Title: RCAN3, Calcipressin-3, Homo sapiens

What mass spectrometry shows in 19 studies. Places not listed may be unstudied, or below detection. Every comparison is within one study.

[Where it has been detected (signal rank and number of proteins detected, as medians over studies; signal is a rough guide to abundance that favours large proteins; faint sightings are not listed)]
* sperm [#2200 of 6800 (2 studies, 1800 to 2600)]
* naive T cells [#2900 of 5400 (1 study)]
* memory T cells [#3200 of 5500 (1 study)]
* Ramos cells [#4100 of 6800 (1 study)]
* Merkel cell carcinoma xenograft tumor (Homo sapiens with Mus musculus) [#6400 of 11000 (1 study)]
* HEK293 cells [#6700 of 11000 (1 study)]
* 1321N1 cells [#7100 of 11000 (1 study)]
* SK-MEL-28 cells [#7300 of 11000 (1 study)]

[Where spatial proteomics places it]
* cytosol [iNeurons]

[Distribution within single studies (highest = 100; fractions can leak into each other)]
* TALL-104 cells 100, ALL-SIL cells 50, P12-ICHIKAWA cells 50, CCRF-HSB-2 cells 48, down to 697 cells 12

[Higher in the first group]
* human 22Rv1 prostate cancer cells vs human RWPE-1 benign prostate epithelial cells; 22Rv1 prostate cancer cells vs benign RWPE-1 cells, both in MEM: quantified only in 22Rv1 (n=3)
* human hiPSC-derived Ngn2-induced neurons vs human hiPSCs; Ngn2-induced neurons (18 days) vs hiPSCs: 3.2x (n=2)
* human induced pluripotent stem cells differentiated into keratinocytes in culture; passage 0 vs day 17 of differentiation: 1.9x (n=5)
* human K029A melanoma cells; pitavastatin (24 h) vs DMSO, in BRAF-inhibitor resistant cells: 1.5x (n=3)
* human LNCaP prostate cancer cells vs human RWPE-1 benign prostate epithelial cells; LNCaP prostate cancer cells vs benign RWPE-1 cells, both in MEM: quantified only in LNCaP (n=3)
* human PANC-1 pancreatic cancer cells; RMC-7977 (168 h) vs DMSO: 1.9x (n=3)
* human PC3 prostate cancer cells vs human RWPE-1 benign prostate epithelial cells; PC3 prostate cancer cells vs benign RWPE-1 cells, both in MEM: quantified only in PC3 (n=3)
* human SU-DHL-6 diffuse large B cell lymphoma cells; DOT1L inhibitor plus EZH2 inhibitor vs DMSO: quantified only in Combination (n=4)

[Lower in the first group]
* human Calu-3 lung adenocarcinoma cells; ancestral SARS-CoV-2 (7 days) vs UV-inactivated ancestral virus: 1.4x (n=3)
* human Calu-3 lung adenocarcinoma cells; ancestral SARS-CoV-2 (7 days) vs not infected: 1.3x (n=3)
* human Calu-3 lung adenocarcinoma cells; alpha variant SARS-CoV-2 (7 days) vs not infected: 1.4x (n=3)
* human K029A melanoma cells; chronic BRAF-inhibitor resistant vs parental, both DMSO-treated: 4.6x (n=3)
* human U251 glioblastoma cells under continuous temozolomide treatment; temozolomide for 10 days vs untreated: 2x (n=5)
* human U251 glioblastoma cells under continuous temozolomide treatment; temozolomide for 13 days vs untreated: 1.8x (n=5)

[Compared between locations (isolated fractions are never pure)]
* Homo sapiens CD4+ T cells; nucleus vs cytosol, resting cells: 3.1x lower (n=3)
* Homo sapiens CD4+ T cells; membrane/organelle fraction vs cytosol, resting cells: 2.1x lower (n=3)

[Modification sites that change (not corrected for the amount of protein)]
* S148 phosphorylation (Q9UKA8): human DLD-1 cells; 10% serum (10 min) vs untreated: 2.2x lower (n=4)
* S148 phosphorylation (Q9UKA8): human HaCaT cells; 10% serum (10 min) vs untreated: 3.8x lower (n=4)
* S148 and/or S152 phosphorylation (Q9UKA8): human Jurkat T cells; activation for 6 h vs unstimulated: 1.5x lower (n=3)